Title: H16_B0061 – ABC-type transporter, periplasmic component, Cupriavidus necator

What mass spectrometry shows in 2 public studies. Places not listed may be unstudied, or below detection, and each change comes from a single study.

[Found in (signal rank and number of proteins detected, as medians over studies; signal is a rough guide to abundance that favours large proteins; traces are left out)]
cultured cells — rank 450 of 3100 (2 studies, 280 to 620)

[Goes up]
Cupriavidus necator H16 strain 2071 autotrophic cultures; 5% CO2 vs 0.05% CO2: 2x (n=3)

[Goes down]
Cupriavidus necator H16 cells from substrate-limited chemostats; dilution rate 0.25 per h vs 0.05 per h, both fructose-limited: 2.9x (n=4)